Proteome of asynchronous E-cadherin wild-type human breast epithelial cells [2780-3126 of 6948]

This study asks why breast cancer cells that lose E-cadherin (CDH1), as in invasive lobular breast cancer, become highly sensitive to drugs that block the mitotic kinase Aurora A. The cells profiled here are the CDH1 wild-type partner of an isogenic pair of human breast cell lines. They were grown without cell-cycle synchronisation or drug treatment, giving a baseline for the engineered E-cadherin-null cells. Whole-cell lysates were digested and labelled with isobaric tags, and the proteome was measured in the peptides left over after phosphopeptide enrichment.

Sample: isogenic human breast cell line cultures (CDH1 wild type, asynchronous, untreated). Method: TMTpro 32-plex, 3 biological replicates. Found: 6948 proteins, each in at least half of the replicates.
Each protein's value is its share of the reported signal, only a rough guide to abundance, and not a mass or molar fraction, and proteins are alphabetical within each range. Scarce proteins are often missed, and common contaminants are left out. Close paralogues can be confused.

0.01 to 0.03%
symbol	accession	protein name
AAAS	Q9NRG9	Aladin
ABCC3	O15438	ATP-binding cassette sub-family C member 3
ABCC4	O15439	ATP-binding cassette sub-family C member 4
ABCF3	Q9NUQ8	ATP-binding cassette sub-family F member 3
ACAD9	Q9H845	Complex I assembly factor ACAD9, mitochondrial
ACOT13	Q9NPJ3	Acyl-coenzyme A thioesterase 13
ACP1	P24666	Low molecular weight phosphotyrosine protein phosphatase
ACTL6A	O96019	Actin-like protein 6A
ADISSP	Q9GZN8	Adipose-secreted signaling protein
AHCYL1	O43865	S-adenosylhomocysteine hydrolase-like protein 1
AK2	P54819	Adenylate kinase 2, mitochondrial
AK4	P27144	Adenylate kinase 4, mitochondrial
AKR7A2	O43488	Aflatoxin B1 aldehyde reductase member 2
AMPD2	Q01433	AMP deaminase 2
ANAPC5	Q9UJX4	Anaphase-promoting complex subunit 5
ANAPC7	Q9UJX3	Anaphase-promoting complex subunit 7
ANKRD52	Q8NB46	Serine/threonine-protein phosphatase 6 regulatory ankyrin repeat subunit C
ANXA7	P20073	Annexin A7
AP3M2	P53677	AP-3 complex subunit mu-2
AP3S1	Q92572	AP-3 complex subunit sigma-1
APPL1	Q9UKG1	DCC-interacting protein 13-alpha
ARHGEF28	Q8N1W1	Rho guanine nucleotide exchange factor 28
ARHGEF7	Q14155	Rho guanine nucleotide exchange factor 7
ASAP1	Q9ULH1	Arf-GAP with SH3 domain, ANK repeat and PH domain-containing protein 1
ASAP2	O43150	Arf-GAP with SH3 domain, ANK repeat and PH domain-containing protein 2
ASCC2	Q9H1I8	Activating signal cointegrator 1 complex subunit 2
ATG16L1	Q676U5	Autophagy-related protein 16-1
ATP6AP2	O75787	Renin receptor
ATP6V1E1	P36543	V-type proton ATPase subunit E 1
ATR	Q13535	Serine/threonine-protein kinase ATR
AVL9	Q8NBF6	Late secretory pathway protein AVL9 homolog
BAX	Q07812	Apoptosis regulator BAX
BCL7B	Q9BQE9	B-cell CLL/lymphoma 7 protein family member B
BLTP2	Q14667	Bridge-like lipid transfer protein family member 2
BRD3	Q15059	Bromodomain-containing protein 3
BROX	Q5VW32	BRO1 domain-containing protein BROX
BUD23	O43709	18S rRNA (guanine-N(7))-methyltransferase
C1orf52	Q8N6N3	UPF0690 protein C1orf52
C5orf22	Q49AR2	UPF0489 protein C5orf22
C9orf78	Q9NZ63	Splicing factor C9orf78
CAAP1	Q9H8G2	Caspase activity and apoptosis inhibitor 1
CACUL1	Q86Y37	CDK2-associated and cullin domain-containing protein 1
CAMSAP1	Q5T5Y3	Calmodulin-regulated spectrin-associated protein 1
CAPN7	Q9Y6W3	Calpain-7
CASP6	P55212	Caspase-6
CBFB	Q13951	Core-binding factor subunit beta
CCDC12	Q8WUD4	Coiled-coil domain-containing protein 12
CCDC47	Q96A33	PAT complex subunit CCDC47
CCDC86	Q9H6F5	Coiled-coil domain-containing protein 86
CCDC9	Q9Y3X0	Coiled-coil domain-containing protein 9
CDC40	O60508	Pre-mRNA-processing factor 17
CDC42EP1	Q00587	Cdc42 effector protein 1
CDCA2	Q69YH5	Cell division cycle-associated protein 2
CDH3	P22223	Cadherin-3
CDK5RAP3	Q96JB5	CDK5 regulatory subunit-associated protein 3
CDKN2AIP	Q9NXV6	CDKN2A-interacting protein
CDS2	O95674	Phosphatidate cytidylyltransferase 2
CEBPB	P17676	CCAAT/enhancer-binding protein beta
CENPH	Q9H3R5	Centromere protein H
CEP55	Q53EZ4	Centrosomal protein of 55 kDa
CHAF1A	Q13111	Chromatin assembly factor 1 subunit A
CHD2	O14647	Chromodomain-helicase-DNA-binding protein 2
CHD9	Q3L8U1	Chromodomain-helicase-DNA-binding protein 9
CHID1	Q9BWS9	Chitinase domain-containing protein 1
CIT	O14578	Citron Rho-interacting kinase
CKS1B	P61024	Cyclin-dependent kinases regulatory subunit 1
CMBL	Q96DG6	Carboxymethylenebutenolidase homolog
CNOT9	Q92600	CCR4-NOT transcription complex subunit 9
COG6	Q9Y2V7	Conserved oligomeric Golgi complex subunit 6
COIL	P38432	Coilin
COPE	O14579	Coatomer subunit epsilon
COX7C	P15954	Cytochrome c oxidase subunit 7C, mitochondrial
CPNE8	Q86YQ8	Copine-8
CPPED1	Q9BRF8	Serine/threonine-protein phosphatase CPPED1
CROT	Q9UKG9	Peroxisomal carnitine O-octanoyltransferase
CRYZL1	O95825	Quinone oxidoreductase-like protein 1
CTBP1	Q13363	C-terminal-binding protein 1
CUSTOS	Q96C57	Protein CUSTOS
CUTA	O60888	Protein CutA
CXorf38	Q8TB03	Uncharacterized protein CXorf38
DCBLD2	Q96PD2	Discoidin, CUB and LCCL domain-containing protein 2
DCK	P27707	Deoxycytidine kinase
DCPS	Q96C86	m7GpppX diphosphatase
DCTN5	Q9BTE1	Dynactin subunit 5
DDB2	Q92466	DNA damage-binding protein 2
DDHD2	O94830	Triacylglycerol hydrolase DDHD2
DDX55	Q8NHQ9	ATP-dependent RNA helicase DDX55
DHCR7	Q9UBM7	7-dehydrocholesterol reductase
DIMT1	Q9UNQ2	Dimethyladenosine transferase
DNPEP	Q9ULA0	Aspartyl aminopeptidase
DPYSL3	Q14195	Dihydropyrimidinase-related protein 3
EBNA1BP2	Q99848	Probable rRNA-processing protein EBP2
EIF2B4	Q9UI10	Translation initiation factor eIF2B subunit delta
ELF1	P32519	ETS-related transcription factor Elf-1
ELMO3	Q96BJ8	Engulfment and cell motility protein 3
ELOA	Q14241	Elongin-A
EMC3	Q9P0I2	ER membrane protein complex subunit 3
ERF	P50548	ETS domain-containing transcription factor ERF
ERH	P84090	Enhancer of rudimentary homolog
EXD2	Q9NVH0	Exonuclease 3'-5' domain-containing protein 2
EXOSC2	Q13868	Exosome complex component RRP4
EXOSC4	Q9NPD3	Exosome complex component RRP41
F11R	Q9Y624	Junctional adhesion molecule A
FAHD1	Q6P587	Oxaloacetate tautomerase FAHD1, mitochondrial
FAM3C	Q92520	Protein FAM3C
FAM83B	Q5T0W9	Protein FAM83B
FARP1	Q9Y4F1	FERM, ARHGEF and pleckstrin domain-containing protein 1
FAS	P25445	Tumor necrosis factor receptor superfamily member 6
FASTKD1	Q53R41	FAST kinase domain-containing protein 1, mitochondrial
FCHO2	Q0JRZ9	F-BAR domain only protein 2
FLVCR1	Q9Y5Y0	Choline/ethanolamine transporter FLVCR1
FMR1	Q06787	Fragile X messenger ribonucleoprotein 1
FNBP1L	Q5T0N5	Formin-binding protein 1-like
FUNDC2	Q9BWH2	FUN14 domain-containing protein 2
FUS	P35637	RNA-binding protein FUS
GBE1	Q04446	1,4-alpha-glucan-branching enzyme
GCLM	P48507	Glutamate--cysteine ligase regulatory subunit
GGH	Q92820	Gamma-glutamyl hydrolase
GLB1	P16278	Beta-galactosidase
GNS	P15586	N-acetylglucosamine-6-sulfatase
GOLGA1	Q92805	Golgin subfamily A member 1
GPN1	Q9HCN4	GPN-loop GTPase 1
GSDME	O60443	Gasdermin-E
GTF2B	Q00403	Transcription initiation factor IIB
GTF2E2	P29084	Transcription initiation factor IIE subunit beta
GYG1	P46976	Glycogenin-1
H1-2	P16403	Histone H1.2
HDAC2	Q92769	Histone deacetylase 2
HDAC7	Q8WUI4	Histone deacetylase 7
HDHD5	Q9BXW7	Haloacid dehalogenase-like hydrolase domain-containing 5
HGH1	Q9BTY7	Protein HGH1 homolog
HMCES	Q96FZ2	Abasic site processing protein HMCES
HMMR	O75330	Hyaluronan mediated motility receptor
HSBP1	O75506	Heat shock factor-binding protein 1
HTRA2	O43464	Serine protease HTRA2, mitochondrial
IDH2	P48735	Isocitrate dehydrogenase [NADP], mitochondrial
IFT122	Q9HBG6	Intraflagellar transport protein 122 homolog
IGBP1	P78318	Immunoglobulin-binding protein 1
INTS10	Q9NVR2	Integrator complex subunit 10
INTS13	Q9NVM9	Integrator complex subunit 13
ISY1	Q9ULR0	Pre-mRNA-splicing factor ISY1 homolog
JMJD1C	Q15652	Probable JmjC domain-containing histone demethylation protein 2C
KANK2	Q63ZY3	KN motif and ankyrin repeat domain-containing protein 2
KIF2A	O00139	Kinesin-like protein KIF2A
KNSTRN	Q9Y448	Small kinetochore-associated protein
LARP4B	Q92615	La-related protein 4B
LGALS8	O00214	Galectin-8
LIPA	P38571	Lysosomal acid lipase/cholesteryl ester hydrolase
LLGL1	Q15334	Lethal(2) giant larvae protein homolog 1
LRRC8D	Q7L1W4	Volume-regulated anion channel subunit LRRC8D
LUC7L2	Q9Y383	Putative RNA-binding protein Luc7-like 2
MAD1L1	Q9Y6D9	Mitotic spindle assembly checkpoint protein MAD1
MAN2A1	Q16706	Alpha-mannosidase 2
MAPK1	P28482	Mitogen-activated protein kinase 1
MED22	Q15528	Mediator of RNA polymerase II transcription subunit 22
MFN1	Q8IWA4	Mitofusin-1
MOB4	Q9Y3A3	MOB-like protein phocein
MORC3	Q14149	MORC family CW-type zinc finger protein 3
MRPL24	Q96A35	Large ribosomal subunit protein uL24m
MRPL30	Q8TCC3	Large ribosomal subunit protein uL30m
MRPL38	Q96DV4	Large ribosomal subunit protein mL38
MRPL40	Q9NQ50	Large ribosomal subunit protein mL40
MRPL46	Q9H2W6	Large ribosomal subunit protein mL46
MRPL54	Q6P161	Large ribosomal subunit protein mL54
MRTFB	Q9ULH7	Myocardin-related transcription factor B
MTMR9	Q96QG7	Myotubularin-related protein 9
MYL12B	O14950	Myosin regulatory light chain 12B
NAV1	Q8NEY1	Neuron navigator 1
NCAPG2	Q86XI2	Condensin-2 complex subunit G2
NCOA6	Q14686	Nuclear receptor coactivator 6
NDUFA11	Q86Y39	NADH dehydrogenase [ubiquinone] 1 alpha subcomplex subunit 11
NDUFB11	Q9NX14	NADH dehydrogenase [ubiquinone] 1 beta subcomplex subunit 11, mitochondrial
NDUFS3	O75489	NADH dehydrogenase [ubiquinone] iron-sulfur protein 3, mitochondrial
NSD3	Q9BZ95	Histone-lysine N-methyltransferase NSD3
NSMCE3	Q96MG7	Non-structural maintenance of chromosomes element 3 homolog
OAS3	Q9Y6K5	2'-5'-oligoadenylate synthase 3
OS9	Q13438	Protein OS-9
OTUD7B	Q6GQQ9	OTU domain-containing protein 7B
P3H1	Q32P28	Prolyl 3-hydroxylase 1
PAXIP1	Q6ZW49	PAX-interacting protein 1
PBXIP1	Q96AQ6	Pre-B-cell leukemia transcription factor-interacting protein 1
PDCD2	Q16342	Programmed cell death protein 2
PDP1	Q9P0J1	[Pyruvate dehydrogenase [acetyl-transferring]]-phosphatase 1, mitochondrial
PER1	O15534	Period circadian protein homolog 1
PIEZO1	Q92508	Piezo-type mechanosensitive ion channel component 1
PIGK	Q92643	GPI-anchor transamidase
PIH1D1	Q9NWS0	PIH1 domain-containing protein 1
PLEK2	Q9NYT0	Pleckstrin-2
PLEKHA1	Q9HB21	Pleckstrin homology domain-containing family A member 1
PLEKHA6	Q9Y2H5	Pleckstrin homology domain-containing family A member 6
PM20D2	Q8IYS1	Xaa-Arg dipeptidase
PMM2	O15305	Phosphomannomutase 2
PMS1	P54277	PMS1 protein homolog 1
PMS2	P54278	Mismatch repair endonuclease PMS2
PNO1	Q9NRX1	RNA-binding protein PNO1
POLDIP2	Q9Y2S7	Polymerase delta-interacting protein 2
POLG	P54098	DNA polymerase subunit gamma-1
POLR3C	Q9BUI4	DNA-directed RNA polymerase III subunit RPC3
POLR3D	P05423	DNA-directed RNA polymerase III subunit RPC4
POLR3F	Q9H1D9	DNA-directed RNA polymerase III subunit RPC6
PPIG	Q13427	Peptidyl-prolyl cis-trans isomerase G
PPIL1	Q9Y3C6	Peptidyl-prolyl cis-trans isomerase-like 1
PPIL2	Q13356	RING-type E3 ubiquitin-protein ligase PPIL2
PPIL3	Q9H2H8	Peptidyl-prolyl cis-trans isomerase-like 3
PPIP5K2	O43314	Inositol hexakisphosphate and diphosphoinositol-pentakisphosphate kinase 2
PPP1R21	Q6ZMI0	Protein phosphatase 1 regulatory subunit 21
PPP2CA	P67775	Serine/threonine-protein phosphatase 2A catalytic subunit alpha isoform
PRKRA	O75569	Interferon-inducible double-stranded RNA-dependent protein kinase activator A
PRPF31	Q8WWY3	U4/U6 small nuclear ribonucleoprotein Prp31
PSMD8	P48556	26S proteasome non-ATPase regulatory subunit 8
PSMG1	O95456	Proteasome assembly chaperone 1
PTMS	P20962	Parathymosin
PTPN14	Q15678	Tyrosine-protein phosphatase non-receptor type 14
PUM1	Q14671	Pumilio homolog 1
PXDN	Q92626	Peroxidasin homolog
PYCR3	Q53H96	Pyrroline-5-carboxylate reductase 3
RAB21	Q9UL25	Ras-related protein Rab-21
RAB22A	Q9UL26	Ras-related protein Rab-22A
RAB32	Q13637	Ras-related protein Rab-32
RAD23A	P54725	UV excision repair protein RAD23 homolog A
RANBP9	Q96S59	Ran-binding protein 9
RBM10	P98175	RNA-binding protein 10
RBM27	Q9P2N5	RNA-binding protein 27
RBPJ	Q06330	Recombining binding protein suppressor of hairless
RCOR1	Q9UKL0	REST corepressor 1
REEP5	Q00765	Receptor expression-enhancing protein 5
REXO2	Q9Y3B8	Oligoribonuclease, mitochondrial
RNMT	O43148	mRNA cap guanine-N(7) methyltransferase
RPL19	P84098	Large ribosomal subunit protein eL19
RPP25L	Q8N5L8	Ribonuclease P protein subunit p25-like protein
RPS23	P62266	Small ribosomal subunit protein uS12
RPS6KA4	O75676	Ribosomal protein S6 kinase alpha-4
RRM2B	Q7LG56	Ribonucleoside-diphosphate reductase subunit M2 B
RRP8	O43159	Ribosomal RNA-processing protein 8
RTF2	Q9BY42	Replication termination factor 2
RTKN	Q9BST9	Rhotekin
SCAF1	Q9H7N4	Splicing factor, arginine/serine-rich 19
SCAF8	Q9UPN6	SR-related and CTD-associated factor 8
SCAMP3	O14828	Secretory carrier-associated membrane protein 3
SDE2	Q6IQ49	Splicing regulator SDE2
SEC61A1	P61619	Protein transport protein Sec61 subunit alpha isoform 1
SELENOH	Q8IZQ5	Selenoprotein H
SFSWAP	Q12872	Splicing factor, suppressor of white-apricot homolog
SH3PXD2B	A1X283	SH3 and PX domain-containing protein 2B
SHOC2	Q9UQ13	Leucine-rich repeat protein SHOC-2
SHROOM3	Q8TF72	Protein Shroom3
SIPA1L1	O43166	Signal-induced proliferation-associated 1-like protein 1
SLC12A9	Q9BXP2	Solute carrier family 12 member 9
SLC38A2	Q96QD8	Sodium-coupled neutral amino acid symporter 2
SLU7	O95391	Pre-mRNA-splicing factor SLU7
SMAD5	Q99717	Mothers against decapentaplegic homolog 5
SMARCE1	Q969G3	SWI/SNF-related matrix-associated actin-dependent regulator of chromatin subfamily E member 1
SMG8	Q8ND04	Nonsense-mediated mRNA decay factor SMG8
SNX17	Q15036	Sorting nexin-17
SNX9	Q9Y5X1	Sorting nexin-9
SOS1	Q07889	Son of sevenless homolog 1
SPC25	Q9HBM1	Kinetochore protein Spc25
SPG11	Q96JI7	Spatacsin
SPG7	Q9UQ90	Mitochondrial inner membrane m-AAA protease component paraplegin
SPTLC1	O15269	Serine palmitoyltransferase 1
SRGAP1	Q7Z6B7	SLIT-ROBO Rho GTPase-activating protein 1
SRSF9	Q13242	Serine/arginine-rich splicing factor 9
STAG1	Q8WVM7	Cohesin subunit SA-1
STAT5B	P51692	Signal transducer and activator of transcription 5B
STING1	Q86WV6	Stimulator of interferon genes protein
STX12	Q86Y82	Syntaxin-12
STX5	Q13190	Syntaxin-5
STXBP5	Q5T5C0	Syntaxin-binding protein 5
SUPV3L1	Q8IYB8	ATP-dependent RNA helicase SUPV3L1, mitochondrial
SYNJ1	O43426	Synaptojanin-1
TACC3	Q9Y6A5	Transforming acidic coiled-coil-containing protein 3
TACSTD2	P09758	Tumor-associated calcium signal transducer 2
TAMM41	Q96BW9	Phosphatidate cytidylyltransferase, mitochondrial
TAX1BP3	O14907	Tax1-binding protein 3
TBC1D4	O60343	TBC1 domain family member 4
TDRKH	Q9Y2W6	Tudor and KH domain-containing protein
TEP1	Q99973	Telomerase protein component 1
TFAM	Q00059	Transcription factor A, mitochondrial
TFAP2C	Q92754	Transcription factor AP-2 gamma
THOC6	Q86W42	THO complex subunit 6
TIAL1	Q01085	Nucleolysin TIAR
TIMM17A	Q99595	Mitochondrial import inner membrane translocase subunit Tim17-A
TMED9	Q9BVK6	Transmembrane emp24 domain-containing protein 9
TMEM115	Q12893	Transmembrane protein 115
TMEM120B	A0PK00	Transmembrane protein 120B
TMEM201	Q5SNT2	Transmembrane protein 201
TMEM263	Q8WUH6	Transmembrane protein 263
TMPO	P42166	Lamina-associated polypeptide 2, isoform alpha
TNIP1	Q15025	TNFAIP3-interacting protein 1
TOM1L1	O75674	TOM1-like protein 1
TOM1L2	Q6ZVM7	TOM1-like protein 2
TP63	Q9H3D4	Tumor protein 63
TPD52L1	Q16890	Tumor protein D53
TRAF2	Q12933	TNF receptor-associated factor 2
TRAF7	Q6Q0C0	E3 ubiquitin-protein ligase TRAF7
TRIP13	Q15645	Pachytene checkpoint protein 2 homolog
TRPS1	Q9UHF7	Zinc finger transcription factor Trps1
TSPYL1	Q9H0U9	Testis-specific Y-encoded-like protein 1
TTC4	O95801	Tetratricopeptide repeat protein 4
TUBB3	Q13509	Tubulin beta-3 chain
TUBG1	P23258	Tubulin gamma-1 chain
UBA5	Q9GZZ9	Ubiquitin-like modifier-activating enzyme 5
UBQLN2	Q9UHD9	Ubiquilin-2
UHRF2	Q96PU4	E3 ubiquitin-protein ligase UHRF2
USP13	Q92995	Ubiquitin carboxyl-terminal hydrolase 13
USP16	Q9Y5T5	Ubiquitin carboxyl-terminal hydrolase 16
VARS2	Q5ST30	Valine--tRNA ligase, mitochondrial
VIRMA	Q69YN4	Protein virilizer homolog
VPS11	Q9H270	Vacuolar protein sorting-associated protein 11 homolog
VPS4A	Q9UN37	Vacuolar protein sorting-associated protein 4A
VTA1	Q9NP79	Vacuolar protein sorting-associated protein VTA1 homolog
WASF2	Q9Y6W5	Actin-binding protein WASF2
WASH2P	Q6VEQ5	WAS protein family homolog 2
WASHC2C	Q9Y4E1	WASH complex subunit 2C
WASHC3	Q9Y3C0	WASH complex subunit 3
WDR82	Q6UXN9	WD repeat-containing protein 82
WDR91	A4D1P6	WD repeat-containing protein 91
XRN1	Q8IZH2	5'-3' exoribonuclease 1
YES1	P07947	Tyrosine-protein kinase Yes
YY1	P25490	Transcriptional repressor protein YY1
ZC3H7B	Q9UGR2	Zinc finger CCCH domain-containing protein 7B
ZNF106	Q9H2Y7	Zinc finger protein 106
ZNF207	O43670	BUB3-interacting and GLEBS motif-containing protein ZNF207
ZNF830	Q96NB3	Zinc finger protein 830
ZWILCH	Q9H900	Protein zwilch homolog

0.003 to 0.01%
gene name	accession	protein
ABCB10	Q9NRK6	ATP-binding cassette sub-family B member 10, mitochondrial
ABR	Q12979	Active breakpoint cluster region-related protein
AKR1A1	P14550	Aldo-keto reductase family 1 member A1
ASPSCR1	Q9BZE9	Tether containing UBX domain for GLUT4
ATAD1	Q8NBU5	Outer mitochondrial transmembrane helix translocase
BRD4	O60885	Bromodomain-containing protein 4
CAP2	P40123	Adenylyl cyclase-associated protein 2
CBL	P22681	E3 ubiquitin-protein ligase CBL
CEP41	Q9BYV8	Centrosomal protein of 41 kDa
CFL2	Q9Y281	Cofilin-2
CHUK	O15111	Inhibitor of nuclear factor kappa-B kinase subunit alpha
CNOT2	Q9NZN8	CCR4-NOT transcription complex subunit 2
EXOC6	Q8TAG9	Exocyst complex component 6
IBTK	Q9P2D0	Inhibitor of Bruton tyrosine kinase
IST1	P53990	IST1 homolog
MYO19	Q96H55	Unconventional myosin-XIX
POLR2J	P52435	DNA-directed RNA polymerase II subunit RPB11-a
STAT6	P42226	Signal transducer and activator of transcription 6
TMEM209	Q96SK2	Transmembrane protein 209
TYMS	P04818	Thymidylate synthase
UBAC2	Q8NBM4	Ubiquitin-associated domain-containing protein 2
UBE2J1	Q9Y385	Ubiquitin-conjugating enzyme E2 J1